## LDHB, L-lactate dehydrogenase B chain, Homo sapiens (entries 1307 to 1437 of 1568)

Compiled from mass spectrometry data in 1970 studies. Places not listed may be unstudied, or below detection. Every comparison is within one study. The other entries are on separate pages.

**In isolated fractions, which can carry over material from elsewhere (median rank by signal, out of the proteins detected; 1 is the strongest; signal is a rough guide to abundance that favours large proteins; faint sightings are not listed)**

  foreskin fibroblasts, nucleus [#1200 of 4500 (1 study)]
  MDA-MB-231 cells, nucleus [#1300 of 4600 (1 study)]
  engineered vascular tissue, ECM-enriched extract (guanidine) [#2100 of 7800 (1 study)]

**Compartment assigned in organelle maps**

  cytosol [U2OS cells, NCI-H1975 cells, NCI-H2009 cells, Flp-In 293 cells, HFFF2 cells, HEK293 cells, SGBS adipocytes, SGBS preadipocytes, THP-1 cells, iNeurons, HaCaT cells, iPSC-CMs, CFBE41o- cells, A549 cells]
  cytoplasm [MRC-5 cells, fibroblasts, liver, HCT116 cells]

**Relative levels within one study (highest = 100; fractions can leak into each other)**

  haematopoietic and lymphoid cancer cell lines 100, kidney cancer cell lines 93, skin cancer cell lines 88, soft tissue cancer cell lines 73, down to biliary tract cancer cell lines 11
  ABC-1 cells 100, PC-3 cells 63, RERF-LC-KJ cells 13
  HCC1187 cells 100, HCC1937 cells 78, HCC1569 cells 68, BT-549 cells 63, down to MCF7 cells 16
  CAL-51 cells 100, SUM149PT cells 93, HCC38 cells 71, HCC1143 cells 49, down to MCF7 cells 15
  induced pluripotent stem cells 100, neural progenitor cells 58, cortical neurons 40
  liver sinusoidal endothelial cells 100, Kupffer cells 94, hepatic stellate cells 94, hepatocytes 2
  RKO cells 100, HT-29 cells 57, induced pluripotent stem cells 54
  Caki-1 cells 100, ACHN cells 94, Caki-2 cells 86, A-498 cells 53, down to ECRF24 cells 35
  REH cells cell surface 100, RS4;11 cells cell surface 70, BV-173 cells cell surface 54, EBV B lymphoblastoid cells cell surface 52, down to KOPN-8 cells cell surface 45
  stratum corneum 100, epidermis 88, subcutis 82, dermis 21
  PL-21 cells 100, NB4 cells 83, HEL92.1.7 cells 79, SIG-M5 cells 72, down to KG-1 cells 27
  SK-MEL-1 cells 100, SH-4 cells 74, G-361 cells 66, SK-MEL-3 cells 57, down to RPMI-7951 cells 25
  MDA-MB-231 cells extracellular vesicles 100, ZR-75 cells extracellular vesicles 15, MCF7 cells extracellular vesicles 6, MDA-MB-453 cells extracellular vesicles 5
  COR-L24 cells 100, SU.86.86 cells 85, KYSE-270 cells 69, TT cells 4
  2102Ep cells 100, embryonic stem cells 50, foreskin fibroblasts 26
  lateral ganglionic eminence 100, medial ganglionic eminence 96, spinal cord 85, dorsal subventricular zone 73, down to cerebellar cortex 33
  Caco-2 cells membranes 100, PNT2 cells membranes 52, SK-BR-3 cells membranes 36
  MKN cells 100, NUGC cells 82, HFE cells 35
  fractions of trophectoderm stem cells: whole 100, extracellular vesicles 88, nanovesicles 16
  adipocytes 100, white adipose tissue 40, stromal vascular fraction 10
  PLC/PRF/5 cells 100, PH5CH hepatocytes 43, HuH-1 cells 25, HuH-6 cells 25, down to Hep3B cells 2
  Jurkat cells 100, SK-MEL-147 cells 84, SK-MEL-2 cells 82, NCI-H2030 cells 75, down to MCF7 cells 3
  MM.1S cells extracellular vesicles 100, H929 cells extracellular vesicles 38, U266 cells extracellular vesicles 38
  lung cancer cell lines culture medium 100, colorectal cancer cell lines culture medium 78, cancer-associated fibroblasts culture medium 47, pancreatic cancer cell lines culture medium 26
  PANC-1 cells 100, HPAC cells 2, SW1990 cells 1, AsPC-1 cells 1
  A549 cells 100, Jurkat cells 79, K562 cells 74, HEK293 cells 73, down to MCF7 cells 1
  PLC/PRF/5 cells 100, PH5CM-LTb1 cells 62, PH5CH-LTm cells 57, PH5CH cells 42, down to Hep3B cells 2
  NCI-H23 cells culture medium 100, NCI-H1437 cells culture medium 37, NCI-H1975 cells culture medium 36
  astrocytes 100, GIN8 cells 80, GIN28 cells 55, GIN31 cells 35
  astrocytes membranes 100, GIN8 cells membranes 93, GIN28 cells membranes 78, GIN31 cells membranes 43
  PANC-1 cells 100, PANC-1 and stellate cell co-culture 97, pancreatic stellate cells 40
  NIH:OVCAR-3 cells 100, IGROV1 cells 87, JHOC-5 cells 86, ES-2 cells 81, down to SK-OV-3 cells 27
  red blood cells 100, reticulocytes 52, bone marrow reticulocytes 16
  gastric tumor tissue immune cells 100, gastric tumor stroma 77, gastric tumor tissue 27
  fractions of neural stem cells: cytosol 100, whole 98, nucleus 36
  distal colon 100, proximal colon 85, terminal ileum 37
  fractions of HEK293T cells: whole 100, microsomes 81, REEP5-positive ER membrane vesicles 39
  fractions of MDA-MB-231 cells: large extracellular vesicles 100, motile vesicles 69, blebbisomes 64, small extracellular vesicles 35

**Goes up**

  PeS-9 (4 µM, 48 h) vs DMSO vehicle — human 22Rv1 prostate cancer cells — 1.9-fold (n=3)
  adrenocortical tumour vs normal adrenal tissue — adrenal gland tissue from children — 1.5-fold (n=32)
  EBV infection (2 days) vs uninfected — primary B cells isolated from human peripheral blood and cultured — 1.4-fold (n=3)
  EBV infection (4 days) vs uninfected — primary B cells isolated from human peripheral blood and cultured — 2.1-fold (n=3)
  EBV infection (7 days) vs uninfected — primary B cells isolated from human peripheral blood and cultured — 2.2-fold (n=3)
  EBV infection (14 days) vs uninfected — primary B cells isolated from human peripheral blood and cultured — 2.2-fold (n=3)
  EBV infection (28 days) vs uninfected — primary B cells isolated from human peripheral blood and cultured — 2-fold (n=3)
  activated platelet-rich plasma vs platelet-poor plasma — blood plasma fractions of elderly patients after depletion of abundant proteins — 5.2-fold (n=32)
  gastric carcinoma after surgery vs healthy controls — low molecular weight protein fraction of human serum — 1.6-fold (n=13)
  end of surgery vs before surgery — serum of patients undergoing elective major surgery — 1.8-fold (n=20)
  first postoperative day vs before surgery — serum of patients undergoing elective major surgery — 2-fold (n=20)
  ARDS vs healthy controls — serum from human adults — 2-fold (n=5)
  SARS-CoV-2 infection (24 h) vs mock — human Calu-3 cells — 2.3-fold (n=3)
  day 43 vs day 0 of differentiation — human cerebral organoids derived from stem cells — 1.4-fold (n=4)
  day 70 vs day 0 of differentiation — human cerebral organoids derived from stem cells — 1.5-fold (n=4)
  day 120 vs day 0 of differentiation — human cerebral organoids derived from stem cells — 1.5-fold (n=4)
  0.1% blood spike-in vs no blood — cerebrospinal fluid from human donors — 2.8-fold (n=4)
  1% blood spike-in vs no blood — cerebrospinal fluid from human donors — 14-fold (n=4)
  rosiglitazone vs solvent control — adipocytes differentiated in culture from stromal vascular fraction cells of human subcutaneous adipose tissue — 2.3-fold (n=7)
  invasive carcinoma vs FOXJ1-negative epithelium — laser-microdissected epithelial cells from human fallopian tube lesions and high-grade serous carcinoma — 1.9-fold (n=6)
  gefitinib-resistant HCC827/GR vs parental HCC827 — human HCC827 lung adenocarcinoma cells — 1.9-fold (n=3)
  CSC-enriched spheroids in serum-free 3D culture vs adherent parental cells in serum-containing medium — human HCT116 colorectal cancer cells — 1.6-fold (n=3)
  heat shock vs control — crude chromatin fraction of human HEK293 cells — 1.9-fold (n=3)
  heat shock followed by recovery vs control — crude chromatin fraction of human HEK293 cells — 2.8-fold (n=3)
  TSPAN2 overexpression vs CD63 overexpression — extracellular vesicles from human HEK-293T cells — 2-fold (n=3)
  MG132 vs DMSO in cysteine-free medium — human HEK293T cells — 1.6-fold (n=4)
  HNF4A DNA-binding domain deletion vs wild type, at day 9 — hepatic progenitor cells (day 9 of differentiation) derived from human embryonic stem cells — 1.5-fold (n=4)
  diclofenac plus interleukin-6 vs interleukin-6 alone — human HepG2 hepatoma cells — 2.2-fold (n=3)
  PRMT6 knockout vs none, both in JMJD5 knockout cells — human HepG2 cells — 2.2-fold (n=3)
  iPSC 201B7 vs parental dermal fibroblasts — human induced pluripotent stem cells 201B7 vs human dermal fibroblasts HDF1388 in culture — 2.1-fold (n=3)
  lesional vs non-lesional skin of psoriasis patients — laser-microdissected inner epidermis (excluding stratum corneum) of human skin biopsies — 1.7-fold (n=8)
  Crohn's disease vs healthy control — intestinal biopsies (ileum or colon) from newly diagnosed, treatment-naive patients and healthy controls — 2.1-fold (n=67)
  day 21 of neuronal differentiation vs undifferentiated iPSCs — human KOLF2.1J iPSCs differentiated into neurons in culture — 1.6-fold (n=5)
  day 28 of neuronal differentiation vs undifferentiated iPSCs — human KOLF2.1J iPSCs differentiated into neurons in culture — 1.8-fold (n=5)
  ATP6V1E1 knockdown vs non-targeting control — lysosomes isolated by Lyso-IP from human K562 CRISPRi cells (total lysosomal extract) — 2.8-fold (n=3)
  lymphocyte-rich hepatocellular carcinoma vs adjacent normal tissue — formalin-fixed paraffin-embedded liver tissue from patients with hepatocellular carcinoma — 1.5-fold (n=13)
  severe alcohol-related hepatitis vs healthy liver — RIPA-soluble protein fraction of human liver tissue — 2.2-fold (n=11)
  alcohol-related cirrhosis vs healthy liver — RIPA-soluble protein fraction of human liver tissue — 1.9-fold (n=11)
  severe alcohol-related hepatitis vs healthy liver — RIPA-insoluble protein fraction of human liver tissue — 2.4-fold (n=11)
  palbociclib (7 days) vs DMSO — serum-free culture medium of human MDA-MB-231 breast cancer cells — 1.6-fold (n=3)
  interferon gamma (M1 polarisation) vs M-CSF-only control — surface proteins of human monocyte-derived macrophages differentiated in culture from CD14+ blood monocytes — 1.8-fold (n=2)
  CAF-induced MDSC vs immature dendritic cells — monocyte-derived myeloid cells from healthy human blood donors — 1.7-fold (n=3)
  JNJ-64619178 plus indisulam (96 h) vs DMSO — human PSN1 pancreatic cancer cells — 1.5-fold (n=8)
  erythrocytes vs circulating reticulocytes — human erythrocytes isolated from peripheral blood vs human circulating reticulocytes isolated from peripheral blood — 2-fold (n=4)
  palbociclib alone (enlarged) vs palbociclib plus Torin1 for 6 days — human RPE1 cells arrested in G1 with palbociclib — 1.7-fold (n=3)
  enlarged cells vs contact-inhibited cells, both in palbociclib for 6 days — human RPE1 cells arrested in G1 with palbociclib — 1.7-fold (n=3)
  long-term endurance training vs untrained, in men — vastus lateralis skeletal muscle of adult men — 1.9-fold (n=9)
  2 days after wounding vs 1 day after wounding — full-thickness skin biopsies from leg wounds of healthy older adults — 1.8-fold (n=14)
  7 days after wounding vs 1 day after wounding — full-thickness skin biopsies from leg wounds of healthy older adults — 1.5-fold (n=14)
  synovial sarcoma vs undifferentiated pleomorphic sarcoma — formalin-fixed paraffin-embedded soft tissue sarcoma tumours from patients — 1.8-fold (n=8)
  postoperative leakage vs no leakage, day 1 after surgery — postoperative abdominal drain fluid from patients after pancreatic surgery — 1.5-fold (n=14)
  type B3 thymoma vs type A thymoma — human thymus tissue — 2-fold (n=5)
  c-Myc overexpression vs immortalized TS cells — human TIG-3 diploid fibroblasts — 1.8-fold (n=4)
  H2O2 (60 min) vs untreated — chromatin fraction of human U2OS cells — 1.6-fold (n=4)
  reconditioning with whole blood vs decellularized — tissue-engineered human veins — 7.3-fold (n=15)
  RAD23B siRNA vs non-targeting control siRNA, in etoposide-induced senescent cells — human WI-38 fibroblasts made senescent by etoposide treatment — 1.3-fold (n=4)

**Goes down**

  about 31-33 weeks vs about 26 weeks of gestation — albumin-depleted amniotic fluid from pregnant women — 1.4-fold (n=7)
  bone marrow (immature) reticulocytes vs circulating reticulocytes — human bone marrow reticulocytes vs human circulating reticulocytes isolated from peripheral blood — 3.1-fold (n=4)
  triple-negative breast tumor vs matched adjacent non-tumor tissue — surgically resected breast tissue from patients with triple-negative breast cancer — 1.8-fold (n=9)
  development group (neonates and infants) vs children and adults — brain microvessels isolated from post-mortem human cortex — 2.5-fold (n=10)
  30 days of differentiation vs undifferentiated stem cells — human neocortex-derived neuroepithelial stem cell cultures — 1.6-fold (n=3)
  60 days of differentiation vs undifferentiated stem cells — human neocortex-derived neuroepithelial stem cell cultures — 1.5-fold (n=3)
  toxic epidermal necrolysis vs healthy skin — pan-cytokeratin-positive keratinocytes laser-microdissected from FFPE skin biopsies of people — 1.7-fold (n=5)
  neoplastic parenchyma vs histologically healthy acinar parenchyma — microdissected parenchymal regions of pancreas from pancreatic ductal adenocarcinoma patients — 4.5-fold (n=9)
  MRPS27 knockout vs wild type — human HEK293 cells — 1.6-fold (n=4)
  MRPS31 knockout vs wild type — human HEK293 cells — 1.7-fold (n=4)
  cPDS vs untreated — human HEK293T cells — 1.5-fold (n=5)
  serum-free substitute vs fetal bovine serum at seeding, 1 week culture — 3D spheroids of primary human hepatocytes — 1.7-fold (n=4)
  serum-free substitute vs fetal bovine serum at seeding, 2 weeks culture — 3D spheroids of primary human hepatocytes — 3.4-fold (n=4)
  serum-free substitute vs fetal bovine serum at seeding, 3 weeks culture — 3D spheroids of primary human hepatocytes — 3.6-fold (n=4)
  MG132 (from 2 h after infection) vs no MG132, in vaccinia virus infection at 12 h — human HFFF-TERT fibroblasts — 1.5-fold (n=3)
  50 µM mitragynine (24 h) vs DMSO vehicle — human HT-29 colorectal adenocarcinoma cells — 1.5-fold (n=5)
  Ngn2-induced neurons (18 days) vs hiPSCs — human hiPSC-derived Ngn2-induced neurons vs human hiPSCs — 2.6-fold (n=2)
  day 4 vs day 0 of neuronal differentiation — H9 human embryonic stem cells differentiating into induced neurons by NGN2 induction — 1.3-fold (n=2)
  day 6 vs day 0 of neuronal differentiation — H9 human embryonic stem cells differentiating into induced neurons by NGN2 induction — 1.4-fold (n=2)
  9 days of differentiation vs undifferentiated iPSCs — human iPSC-derived NGN2-induced glial-free excitatory neurons (igNeurons) differentiated from iPSCs — 1.5-fold (n=3)
  day 40 neurons vs undifferentiated iPSCs — human iPSC-derived NGN2-induced glial-free excitatory neurons (igNeurons) differentiated from iPSCs — 1.6-fold (n=3)
  day 17 of differentiation vs day 0 — human induced pluripotent stem cells differentiated into keratinocytes in culture — 1.9-fold (n=5)
  day 7 of neuronal differentiation vs undifferentiated iPSCs — human KOLF2.1J iPSCs differentiated into neurons in culture — 1.6-fold (n=5)
  day 5 vs day 0 of doxycycline-induced NGN3 differentiation — human NGN3-inducible iPSC-derived neurons (NGN3m line) differentiated in culture — 1.8-fold (n=3)
  day 5 vs day 3 of doxycycline-induced NGN3 differentiation — human NGN3-inducible iPSC-derived neurons (NGN3m line) differentiated in culture — 1.6-fold (n=3)
  day 4 of differentiation vs day 0 iPSCs — human Ff-I01 iPSCs differentiated into hepatocyte-like cells in 2D culture — 1.7-fold (n=2)
  day 7 of differentiation vs day 0 iPSCs — human Ff-I01 iPSCs differentiated into hepatocyte-like cells in 2D culture — 4.8-fold (n=3)
  day 9 of differentiation vs day 0 iPSCs — human Ff-I01 iPSCs differentiated into hepatocyte-like cells in 2D culture — 3.7-fold (n=3)
  day 11 of differentiation vs day 0 iPSCs — human Ff-I01 iPSCs differentiated into hepatocyte-like cells in 2D culture — 3.7-fold (n=3); this study has 3 more such comparisons
  chronic BRAF-inhibitor resistant vs parental, both DMSO-treated — human K029A melanoma cells — 1.3-fold (n=3)
  PMA vs untreated, in SNORD127-inactivated cells — human K562 cells with SNORD127 gene inactivated — 1.5-fold (n=3)
  diabetic kidney disease vs non-diseased kidney — formalin-fixed paraffin-embedded kidney explant tissue from humans — 1.6-fold (n=5)